## Plasma lipids of melanoma-bearing C57BL/6 mice fed low- versus high-oleic-acid diets

Mice bearing subcutaneous B16F10 melanomas received vehicle by gavage and were fed one of two isocaloric custom diets that differed in oleic acid content, and their plasma lipids were profiled by positive-mode LC-MS after two weeks. The low-oleic diet was designed to limit dietary supply of oleate, the main product of stearoyl-CoA desaturase. Any fat used to replace oleate also changes the profile of fatty acids the animals absorb.

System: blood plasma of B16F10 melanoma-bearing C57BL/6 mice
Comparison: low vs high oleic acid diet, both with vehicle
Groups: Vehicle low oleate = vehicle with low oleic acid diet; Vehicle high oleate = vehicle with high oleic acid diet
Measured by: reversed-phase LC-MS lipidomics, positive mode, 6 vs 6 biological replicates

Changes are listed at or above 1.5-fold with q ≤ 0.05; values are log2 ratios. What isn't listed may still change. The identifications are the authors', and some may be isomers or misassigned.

Of 396 compounds compared, 27 were higher and 5 lower in “Vehicle low oleate” than in “Vehicle high oleate”.

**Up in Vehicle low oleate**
LPC 12:0: +8.1, q=0.001; TG 10:0_12:0_18:2: +7.6, q=0.001; TG 12:0_12:0_16:0: +7.6, q=0.001; TG 12:0_12:0_18:1: +7.1, q=0.001; TG 10:0_12:0_18:1: +6.9, q=0.002; TG 12:0_12:0_14:0: +6.5, q=0.02; DG 12:0_18:2: +6.2, q=0.002; TG 8:0_12:0_18:1: +5.3, q=0.002; PC 30:2: +5.3, q=0.0008; TG 8:0_12:0_18:2: +5.1, q=0.005; TG 8:0_18:2_18:2: +4.9, q=0.02; TG 14:0_14:0_16:0: +4.8, q=0.001; SM 30:1;O2: +4.0, q=0.001; PC 28:0: +3.8, q=0.002; TG 10:0_18:2_18:2: +3.6, q=0.02; TG 12:0_16:0_18:3: +3.4, q=0.04; TG 10:0_10:0_12:0: +3.0, q=0.008; TG 12:1_12:0_12:0: +3.0, q=0.02; TG 14:0_16:0_18:2: +2.7, q=0.04; TG 14:0_15:0_18:1: +2.3, q=0.04.
SM 31:1;O2: +1.9, q=0.02; PC 30:1: +1.9, q=0.008; TG 14:0_16:0_18:0: +1.7, q=0.009; PC 18:2_14:0: +1.5, q=0.002; LPC 14:0: +1.4, q=0.01; PC 30:0: +1.1, q=0.03; SM 32:1;O2: +0.8, q=0.04.

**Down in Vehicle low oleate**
TG O-18:1_18:1_18:1: -2.1, q=0.008; CAR 18:1: -2.1, q=0.04; TG O-38:1_16:0: -1.8, q=0.02; PE 18:0_18:1: -1.2, q=0.02; LPE 18:1: -0.8, q=0.02.

The largest increases are triglycerides, diglycerides and phospholipids carrying 8:0, 10:0, 12:0 and 14:0 chains. This suggests that the fat replacing oleate in the low-oleic diet is rich in medium-chain saturated fatty acids. Several oleate-containing species decrease, such as TG O-18:1_18:1_18:1, acylcarnitine 18:1 and PE 18:0_18:1.